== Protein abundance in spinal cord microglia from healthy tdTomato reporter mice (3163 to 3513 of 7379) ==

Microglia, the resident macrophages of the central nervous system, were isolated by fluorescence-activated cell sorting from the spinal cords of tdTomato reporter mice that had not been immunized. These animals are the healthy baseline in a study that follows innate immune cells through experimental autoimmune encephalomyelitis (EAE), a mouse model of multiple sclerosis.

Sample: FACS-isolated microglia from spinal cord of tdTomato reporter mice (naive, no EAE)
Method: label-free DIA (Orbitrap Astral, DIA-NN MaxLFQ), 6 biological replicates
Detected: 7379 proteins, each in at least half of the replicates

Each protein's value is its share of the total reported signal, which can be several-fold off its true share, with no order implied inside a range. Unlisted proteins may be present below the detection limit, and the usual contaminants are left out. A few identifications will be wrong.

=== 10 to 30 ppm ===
Gene	Accession	Description
Aak1	Q3UHJ0	AP2-associated protein kinase 1
Abcc1	O35379	Multidrug resistance-associated protein 1
Abcg2	Q7TMS5	Broad substrate specificity ATP-binding cassette transporter ABCG2
Abhd13	Q80UX8	Protein ABHD13
Acad10	Q8K370	Acyl-CoA dehydrogenase family member 10
Acer3	Q9D099	Alkaline ceramidase 3
Acot8	P58137	Acyl-coenzyme A thioesterase 8
Actr1b	Q8R5C5	Beta-centractin
Acy1	Q99JW2	Aminoacylase-1
Adam17	Q9Z0F8	Disintegrin and metalloproteinase domain-containing protein 17
Adi1	Q99JT9	Acireductone dioxygenase
Adissp	Q9D1K7	Adipose-secreted signaling protein
Aff4	Q9ESC8	AF4/FMR2 family member 4
Agpat5	Q9D1E8	1-acyl-sn-glycerol-3-phosphate acyltransferase epsilon
Aimp2	Q8R010	Aminoacyl tRNA synthase complex-interacting multifunctional protein 2
Akap8	Q9DBR0	A-kinase anchor protein 8
Aldh1l2	Q8K009	Mitochondrial 10-formyltetrahydrofolate dehydrogenase
Alg1	Q921Q3	Chitobiosyldiphosphodolichol beta-mannosyltransferase
Ano10	Q8BH79	Anoctamin-10
Anxa1	P10107	Annexin A1
Apaf1	O88879	Apoptotic protease-activating factor 1
Apip	Q9WVQ5	Methylthioribulose-1-phosphate dehydratase
Apobec3	Q99J72	DNA dC->dU-editing enzyme APOBEC-3
Apoh	Q01339	Beta-2-glycoprotein 1
Apoo	Q9DCZ4	MICOS complex subunit Mic26
Arhgap15	Q811M1	Rho GTPase-activating protein 15
Arid1b	E9Q4N7	AT-rich interactive domain-containing protein 1B
Arid2	E9Q7E2	AT-rich interactive domain-containing protein 2
Arl6ip4	Q9JM93	ADP-ribosylation factor-like protein 6-interacting protein 4
Ascc1	Q9D8Z1	Activating signal cointegrator 1 complex subunit 1
Ate1	Q9Z2A5	Arginyl-tRNA--protein transferase 1
Atl2	Q6PA06	Atlastin-2
Atp5mj	P56379	ATP synthase F(0) complex subunit j, mitochondrial
Atp7a	Q64430	Copper-transporting ATPase 1
Axl	Q00993	Tyrosine-protein kinase receptor UFO
Babam1	Q3UI43	BRISC and BRCA1-A complex member 1
Bag1	Q60739	BAG family molecular chaperone regulator 1
Bag5	Q8CI32	BAG family molecular chaperone regulator 5
Bcas2	Q9D287	Pre-mRNA-splicing factor SPF27
Bccip	Q9CWI3	BRCA2 and CDKN1A-interacting protein
Bicd2	Q921C5	Protein bicaudal D homolog 2
Bid	P70444	BH3-interacting domain death agonist
Bkgd	Q91V76	Ester hydrolase C11orf54 homolog
Bmi1	P25916	Polycomb complex protein BMI-1
Bpnt2	Q80V26	Golgi-resident adenosine 3',5'-bisphosphate 3'-phosphatase
Brd1	G5E8P1	Bromodomain-containing protein 1
Brpf1	B2RRD7	Peregrin
Bud23	Q9CY21	18S rRNA (guanine-N(7))-methyltransferase
Carm1	Q9WVG6	Histone-arginine methyltransferase CARM1
Ccdc88b	Q4QRL3	Coiled-coil domain-containing protein 88B
Ccnl1	Q52KE7	Cyclin-L1
Ccz1	Q8C1Y8	Vacuolar fusion protein CCZ1 homolog
Cd36	Q08857	Platelet glycoprotein 4
Cd38	P56528	ADP-ribosyl cyclase/cyclic ADP-ribose hydrolase 1
Cd84	Q18PI6	SLAM family member 5
Cdk4	P30285	Cyclin-dependent kinase 4
Cebpz	P53569	CCAAT/enhancer-binding protein zeta
Cep131	Q62036	Centrosomal protein of 131 kDa
Cep350	E9Q309	Centrosome-associated protein 350
Chkb	O55229	Choline/ethanolamine kinase
Chmp5	Q9D7S9	Charged multivesicular body protein 5
Chmp6	P0C0A3	Charged multivesicular body protein 6
Ciao1	Q99KN2	Probable cytosolic iron-sulfur protein assembly protein CIAO1
Clasp1	Q80TV8	CLIP-associating protein 1
Clock	O08785	Circadian locomoter output cycles protein kaput
Clp1	Q99LI9	Polyribonucleotide 5'-hydroxyl-kinase Clp1
Cltb	Q6IRU5	Clathrin light chain B
Cmpk2	Q3U5Q7	UMP-CMP kinase 2, mitochondrial
Cnpy4	Q8BQ47	Protein canopy homolog 4
Cntn1	P12960	Contactin-1
Cog5	Q8C0L8	Conserved oligomeric Golgi complex subunit 5
Commd4	Q9CQ02	COMM domain-containing protein 4
Cox6a1	P43024	Cytochrome c oxidase subunit 6A1, mitochondrial
Cox6b1	P56391	Cytochrome c oxidase subunit 6B1
Creb1	Q01147	Cyclic AMP-responsive element-binding protein 1
Ctdp1	Q7TSG2	RNA polymerase II subunit A C-terminal domain phosphatase
Cux1	P53564	Homeobox protein cut-like 1
Cwc27	Q3TKY6	Spliceosome-associated protein CWC27 homolog
Cyria	Q8BHZ0	CYFIP-related Rac1 interactor A
Dctn3	Q9Z0Y1	Dynactin subunit 3
Ddx10	Q80Y44	Probable ATP-dependent RNA helicase DDX10
Ddx24	Q9ESV0	ATP-dependent RNA helicase DDX24
Ddx51	Q6P9R1	ATP-dependent RNA helicase DDX51
Ddx55	Q6ZPL9	ATP-dependent RNA helicase DDX55
Degs1	O09005	Sphingolipid delta(4)-desaturase DES1
Dennd6a	Q8BH65	Protein DENND6A
Dgat1	Q9Z2A7	Diacylglycerol O-acyltransferase 1
Dhx29	Q6PGC1	ATP-dependent RNA helicase DHX29
Dhx30	Q99PU8	ATP-dependent RNA helicase DHX30
Dhx33	Q80VY9	ATP-dependent RNA helicase DHX33
Dmap1	Q9JI44	DNA methyltransferase 1-associated protein 1
Dnm1	P39053	Dynamin-1
Dnmt3a	O88508	DNA (cytosine-5)-methyltransferase 3A
Edem3	Q2HXL6	ER degradation-enhancing alpha-mannosidase-like protein 3
Eef1a2	P62631	Elongation factor 1-alpha 2
Eif2b4	Q61749	Translation initiation factor eIF2B subunit delta
Eipr1	Q8K0G5	EARP and GARP complex-interacting protein 1
Elp1	Q7TT37	Elongator complex protein 1
Eml2	Q7TNG5	Echinoderm microtubule-associated protein-like 2
Epb41l3	Q9WV92	Band 4.1-like protein 3
Epsti1	Q8VDI1	Epithelial-stromal interaction protein 1
Erlec1	Q8VEH8	Endoplasmic reticulum lectin 1
Esyt2	Q3TZZ7	Extended synaptotagmin-2
Exog	Q8C163	Nuclease EXOG, mitochondrial
Exosc1	Q9DAA6	Exosome complex component CSL4
Fam118b	Q8C569	Protein FAM118B
Fam133b	Q9CVI2	Protein FAM133B
Fbxo6	Q9QZN4	F-box only protein 6
Fcsk	Q7TMC8	L-fucose kinase
Fech	P22315	Ferrochelatase, mitochondrial
Fgb	Q8K0E8	Fibrinogen beta chain
Fkbp1a	P26883	Peptidyl-prolyl cis-trans isomerase FKBP1A
Fkbp3	Q62446	Peptidyl-prolyl cis-trans isomerase FKBP3
Flad1	Q8R123	FAD synthase
Fndc3b	Q6NWW9	Fibronectin type III domain-containing protein 3B
Fundc2	Q9D6K8	FUN14 domain-containing protein 2
Fzd7	Q61090	Frizzled-7
Galnt4	O08832	Polypeptide N-acetylgalactosaminyltransferase 4
Gatd1	Q8BFQ8	Glutamine amidotransferase-like class 1 domain-containing protein 1
Gbp4	A4UUI3	Guanylate-binding protein 4
Gfm1	Q8K0D5	Elongation factor G, mitochondrial
Ggps1	Q9WTN0	Geranylgeranyl pyrophosphate synthase
Gla	P51569	Alpha-galactosidase A
Gm2a	Q60648	Ganglioside GM2 activator
Gng5	Q80SZ7	Guanine nucleotide-binding protein G(I)/G(S)/G(O) subunit gamma-5
Gnpat	P98192	Dihydroxyacetone phosphate acyltransferase
Gpr37l1	Q99JG2	G-protein coupled receptor 37-like 1
Gtf2h2	Q9JIB4	General transcription factor IIH subunit 2
Haao	Q78JT3	3-hydroxyanthranilate 3,4-dioxygenase
Hapln1	Q9QUP5	Hyaluronan and proteoglycan link protein 1
Hdac6	Q9Z2V5	Protein deacetylase HDAC6
Heatr5a	Q5PRF0	HEAT repeat-containing protein 5A
Hepacam	Q640R3	Hepatic and glial cell adhesion molecule
Hibadh	Q99L13	3-hydroxyisobutyrate dehydrogenase, mitochondrial
Hmgn2	P09602	Non-histone chromosomal protein HMG-17
Hmox1	P14901	Heme oxygenase 1
Hs2st1	Q8R3H7	Heparan sulfate 2-O-sulfotransferase 1
Hspa4l	P48722	Heat shock 70 kDa protein 4L
Htra2	Q9JIY5	Serine protease HTRA2, mitochondrial
Htt	P42859	Huntingtin
Iba57	Q8CAK1	Iron-sulfur cluster assembly factor IBA57, mitochondrial
Ifih1	Q8R5F7	Interferon-induced helicase C domain-containing protein 1
Ifit2	Q64112	Interferon-induced protein with tetratricopeptide repeats 2
Igkc	P01837	Immunoglobulin kappa constant
Igsf6	P0C6B7	Immunoglobulin superfamily member 6
Inpp5b	Q8K337	Type II inositol 1,4,5-trisphosphate 5-phosphatase
Ints9	Q8K114	Integrator complex subunit 9
Iqsec1	Q8R0S2	IQ motif and SEC7 domain-containing protein 1
Irgm2	A0A140LIF8	Immunity-related GTPase family M protein 2
Itgax	Q9QXH4	Integrin alpha-X
Kdm3a	Q6PCM1	Lysine-specific demethylase 3A
Kdm5c	P41230	Lysine-specific demethylase 5C
Khk	P97328	Ketohexokinase
Kiaa2013	Q91X21	Uncharacterized protein KIAA2013
Kri1	Q8VDQ9	Protein KRI1 homolog
Krr1	Q8BGA5	KRR1 small subunit processome component homolog
Krt8	P11679	Keratin, type II cytoskeletal 8
Kyat3	Q71RI9	Kynurenine--oxoglutarate transaminase 3
Lactb2	Q99KR3	Endoribonuclease LACTB2
Lag3	Q61790	Lymphocyte activation gene 3 protein
Lclat1	Q3UN02	Lysocardiolipin acyltransferase 1
Lgals8	Q9JL15	Galectin-8
Lnpk	Q7TQ95	Endoplasmic reticulum junction formation protein lunapark
Lpgat1	Q91YX5	Acyl-CoA:lysophosphatidylglycerol acyltransferase 1
Lrrc40	Q9CRC8	Leucine-rich repeat-containing protein 40
Lrrfip1	Q3UZ39	Leucine-rich repeat flightless-interacting protein 1
Lrrk1	Q3UHC2	Leucine-rich repeat serine/threonine-protein kinase 1
Macroh2a2	Q8CCK0	Core histone macro-H2A.2
Man2a2	Q8BRK9	Alpha-mannosidase 2x
Map2k7	Q8CE90	Dual specificity mitogen-activated protein kinase kinase 7
Mau2	Q9D2X5	MAU2 chromatid cohesion factor homolog
Max	P28574	Protein max
Mcat	Q8R3F5	Malonyl-CoA-acyl carrier protein transacylase, mitochondrial
Mcm2	P97310	DNA replication licensing factor MCM2
Mcm5	P49718	DNA replication licensing factor MCM5
Med16	Q6PGF3	Mediator of RNA polymerase II transcription subunit 16
Mesd	Q9ERE7	LRP chaperone MESD
Metap1	Q8BP48	Methionine aminopeptidase 1
Mgat2	Q921V5	Alpha-1,6-mannosyl-glycoprotein 2-beta-N-acetylglucosaminyltransferase
Mgat4a	Q812G0	Alpha-1,3-mannosyl-glycoprotein 4-beta-N-acetylglucosaminyltransferase A
Mios	Q8VE19	GATOR2 complex protein MIOS
Mob3a	Q8BSU7	MOB kinase activator 3A
Mon1b	Q8BMQ8	Vacuolar fusion protein MON1 homolog B
Mphosph8	Q3TYA6	M-phase phosphoprotein 8
Mrpl19	Q9D338	Large ribosomal subunit protein bL19m
Mrpl37	Q921S7	Large ribosomal subunit protein mL37
Mrps17	Q9CQE3	Small ribosomal subunit protein uS17m
Mtnd1	P03888	NADH-ubiquinone oxidoreductase chain 1
Mvd	Q99JF5	Diphosphomevalonate decarboxylase
Myh10	Q61879	Myosin-10
Naa25	Q8BWZ3	N-alpha-acetyltransferase 25, NatB auxiliary subunit
Naa50	Q6PGB6	N-alpha-acetyltransferase 50
Nab2	Q61127	NGFI-A-binding protein 2
Ncapg2	Q6DFV1	Condensin-2 complex subunit G2
Ncstn	P57716	Nicastrin
Ndrg3	Q9QYF9	Protein NDRG3
Nefh	P19246	Neurofilament heavy polypeptide
Nemp1	Q6ZQE4	Nuclear envelope integral membrane protein 1
Neu1	O35657	Sialidase-1
Nfic	P70255	Nuclear factor 1 C-type
Nif3l1	Q9EQ80	NIF3-like protein 1
Nop9	Q8BMC4	Nucleolar protein 9
Npm3	Q9CPP0	Nucleoplasmin-3
Nptn	P97300	Neuroplastin
Nsmce1	Q9D720	Non-structural maintenance of chromosomes element 1 homolog
Nsrp1	Q5NCR9	Nuclear speckle splicing regulatory protein 1
Ntmt1	Q8R2U4	N-terminal Xaa-Pro-Lys N-methyltransferase 1
Nucb2	P81117	Nucleobindin-2
Nudcd1	Q6PIP5	NudC domain-containing protein 1
Nvl	Q9DBY8	Nuclear valosin-containing protein-like
Oga	Q9EQQ9	Protein O-GlcNAcase
Orc3	Q9JK30	Origin recognition complex subunit 3
Otulin	Q3UCV8	Ubiquitin thioesterase otulin
Pafah1b3	Q61205	Platelet-activating factor acetylhydrolase IB subunit alpha1
Pals2	Q9JLB0	Protein PALS2
Pbdc1	Q9D0B6	Protein PBDC1
Pdhx	Q8BKZ9	Pyruvate dehydrogenase protein X component, mitochondrial
Pdlim4	P70271	PDZ and LIM domain protein 4
Pgrmc1	O55022	Membrane-associated progesterone receptor component 1
Pip4k2c	Q91XU3	Phosphatidylinositol 5-phosphate 4-kinase type-2 gamma
Pkn2	Q8BWW9	Serine/threonine-protein kinase N2
Pla2g7	Q60963	Platelet-activating factor acetylhydrolase
Plekhm3	Q8BM47	Pleckstrin homology domain-containing family M member 3
Pnpt1	Q8K1R3	Polyribonucleotide nucleotidyltransferase 1, mitochondrial
Pold3	Q9EQ28	DNA polymerase delta subunit 3
Polr1a	O35134	DNA-directed RNA polymerase I subunit RPA1
Ppp1r11	Q8K1L5	E3 ubiquitin-protein ligase PPP1R11
Ppp2r1b	Q7TNP2	Serine/threonine-protein phosphatase 2A 65 kDa regulatory subunit A beta isoform
Ppp2r5e	Q61151	Serine/threonine-protein phosphatase 2A 56 kDa regulatory subunit epsilon isoform
Prdx4	O08807	Peroxiredoxin-4
Prkca	P20444	Protein kinase C alpha type
Psmd10	Q9Z2X2	26S proteasome non-ATPase regulatory subunit 10
Psph	Q99LS3	Phosphoserine phosphatase
Ptcd3	Q14C51	Small ribosomal subunit protein mS39
Ptgr3	Q8BGC4	Prostaglandin reductase-3
Rab22a	P35285	Ras-related protein Rab-22A
Rac3	P60764	Ras-related C3 botulinum toxin substrate 3
Ranbp9	P69566	Ran-binding protein 9
Rars2	Q3U186	Probable arginine--tRNA ligase, mitochondrial
Rasa3	Q60790	Ras GTPase-activating protein 3
Rbl2	Q64700	Retinoblastoma-like protein 2
Rbm34	Q8C5L7	RNA-binding protein 34
Rbmx	Q9WV02	RNA-binding motif protein, X chromosome
Rcbtb2	Q99LJ7	RCC1 and BTB domain-containing protein 2
Rdh12	Q8BYK4	Retinol dehydrogenase 12
Rfc5	Q9D0F6	Replication factor C subunit 5
Ric8a	Q3TIR3	Chaperone Ric-8A
Rin3	P59729	Ras and Rab interactor 3
Rnf114	Q9ET26	E3 ubiquitin-protein ligase RNF114
Rnf14	Q9JI90	E3 ubiquitin-protein ligase RNF14
Rnf40	Q3U319	E3 ubiquitin-protein ligase BRE1B
Rpl7l1	Q9D8M4	Large ribosomal subunit protein uL30-like 1
Rptor	Q8K4Q0	Regulatory-associated protein of mTOR
Rrp9	Q91WM3	U3 small nucleolar RNA-interacting protein 2
Rufy3	Q9D394	Protein RUFY3
Runx1	Q03347	Runt-related transcription factor 1
S100a11	P50543	Protein S100-A11
Sap30bp	Q02614	SAP30-binding protein
Sardh	Q99LB7	Sarcosine dehydrogenase, mitochondrial
Scly	Q9JLI6	Selenocysteine lyase
Scrn3	Q3TMH2	Secernin-3
Serpinb1a	Q9D154	Leukocyte elastase inhibitor A
Setdb1	O88974	Histone-lysine N-methyltransferase SETDB1
Sfswap	Q3USH5	Splicing factor, suppressor of white-apricot homolog
Sfxn2	Q925N2	Sideroflexin-2
Sh2b2	Q9JID9	SH2B adapter protein 2
Sh3pxd2a	O89032	SH3 and PX domain-containing protein 2A
Sh3pxd2b	A2AAY5	SH3 and PX domain-containing protein 2B
Sipa1l2	Q80TE4	Signal-induced proliferation-associated 1-like protein 2
Skic2	Q6NZR5	Superkiller complex protein 2
Slc25a25	A2ASZ8	Mitochondrial adenyl nucleotide antiporter SLC25A25
Slc27a1	Q60714	Long-chain fatty acid transport protein 1
Slc35e1	Q8CD26	Solute carrier family 35 member E1
Slc37a2	Q9WU81	Glucose-6-phosphate exchanger SLC37A2
Slc38a7	Q8BWH0	Sodium-coupled neutral amino acid transporter 7
Slc44a1	Q6X893	Choline transporter-like protein 1
Slc9a7	Q8BLV3	Sodium/hydrogen exchanger 7
Slfn5	Q8CBA2	Schlafen family member 5
Smap1	Q91VZ6	Stromal membrane-associated protein 1
Smarcc1	P97496	SWI/SNF complex subunit SMARCC1
Smc5	Q8CG46	Structural maintenance of chromosomes protein 5
Smc6	Q924W5	Structural maintenance of chromosomes protein 6
Smpdl3b	P58242	Acid sphingomyelinase-like phosphodiesterase 3b
Snip1	Q8BIZ6	Smad nuclear-interacting protein 1
Spout1	Q3UHX9	28S rRNA (uridine-N(3))-methyltransferase
Sppl2a	Q9JJF9	Signal peptide peptidase-like 2A
Spty2d1	Q68FG3	Protein SPT2 homolog
Srp9	P49962	Signal recognition particle 9 kDa protein
Stard9	Q80TF6	StAR-related lipid transfer protein 9
Strn4	P58404	Striatin-4
Stx6	Q9JKK1	Syntaxin-6
Supv3l1	Q80YD1	ATP-dependent RNA helicase SUPV3L1, mitochondrial
Svil	Q8K4L3	Supervillin
Tamm41	Q3TUH1	Phosphatidate cytidylyltransferase, mitochondrial
Tapbpl	Q8VD31	Tapasin-related protein
Tax1bp3	Q9DBG9	Tax1-binding protein 3
Tbk1	Q9WUN2	Serine/threonine-protein kinase TBK1
Tdrkh	Q80VL1	Tudor and KH domain-containing protein
Tecpr1	Q80VP0	Tectonin beta-propeller repeat-containing protein 1
Tgfbrap1	Q3UR70	Transforming growth factor-beta receptor-associated protein 1
Thnsl1	Q8BH55	Threonine synthase-like 1
Tk2	Q9R088	Thymidine kinase 2, mitochondrial
Tm6sf1	P58749	Transmembrane 6 superfamily member 1
Tm9sf1	Q9DBU0	Transmembrane 9 superfamily member 1
Tmem106a	Q8VC04	Transmembrane protein 106A
Tmem120a	Q8C1E7	Transmembrane protein 120A
Tmem160	Q9D938	Transmembrane protein 160
Tmem19	Q91W52	Transmembrane protein 19
Tmem192	Q9CXT7	Transmembrane protein 192
Tmem201	A2A8U2	Transmembrane protein 201
Tnik	P83510	Traf2 and NCK-interacting protein kinase
Tor1a	Q9ER39	Torsin-1A
Tpst2	O88856	Protein-tyrosine sulfotransferase 2
Trappc2l	Q9JME7	Trafficking protein particle complex subunit 2-like protein
Trim33	Q99PP7	E3 ubiquitin-protein ligase TRIM33
Tspan14	Q8QZY6	Tetraspanin-14
Ttc27	Q8CD92	Tetratricopeptide repeat protein 27
Ttc28	Q80XJ3	Tetratricopeptide repeat protein 28
Tut1	Q8R3F9	Speckle targeted PIP5K1A-regulated poly(A) polymerase
Ube2j1	Q9JJZ4	Ubiquitin-conjugating enzyme E2 J1
Ube2k	P61087	Ubiquitin-conjugating enzyme E2 K
Ube2r2	Q6ZWZ2	Ubiquitin-conjugating enzyme E2 R2
Ube4a	E9Q735	Ubiquitin conjugation factor E4 A
Ubxn4	Q8VCH8	UBX domain-containing protein 4
Uchl3	Q9JKB1	Ubiquitin carboxyl-terminal hydrolase isozyme L3
Uckl1	Q91YL3	Uridine-cytidine kinase-like 1
Uhrf2	Q7TMI3	E3 ubiquitin-protein ligase UHRF2
Unc13d	B2RUP2	Protein unc-13 homolog D
Usf2	Q64705	Upstream stimulatory factor 2
Usp19	Q3UJD6	Ubiquitin carboxyl-terminal hydrolase 19
Usp4	P35123	Ubiquitin carboxyl-terminal hydrolase 4
Utp15	Q8C7V3	U3 small nucleolar RNA-associated protein 15 homolog
Utp18	Q5SSI6	U3 small nucleolar RNA-associated protein 18 homolog
Utp4	Q8R2N2	U3 small nucleolar RNA-associated protein 4 homolog
Vapb	Q9QY76	Vesicle-associated membrane protein-associated protein B
Vmp1	Q99KU0	Vacuole membrane protein 1
Vps25	Q9CQ80	Vacuolar protein-sorting-associated protein 25
Vps51	Q3UVL4	Vacuolar protein sorting-associated protein 51 homolog
Wdr44	Q6NVE8	WD repeat-containing protein 44
Wdr70	Q3TWF6	WD repeat-containing protein 70
Wls	Q6DID7	Protein wntless homolog
Xrn1	P97789	5'-3' exoribonuclease 1
Yme1l1	O88967	ATP-dependent zinc metalloprotease YME1L1
Zdhhc13	Q9CWU2	Palmitoyltransferase ZDHHC13
Zmynd11	Q8R5C8	Zinc finger MYND domain-containing protein 11
Znf207	Q9JMD0	BUB3-interacting and GLEBS motif-containing protein ZNF207
Znf592	Q8BHZ4	Zinc finger protein 592
Znf593	Q9DB42	Zinc finger protein 593
Znf629	Q6A085	Zinc finger protein 629
Znf652	Q5DU09	Zinc finger protein 652
Zranb2	Q9R020	Zinc finger Ran-binding domain-containing protein 2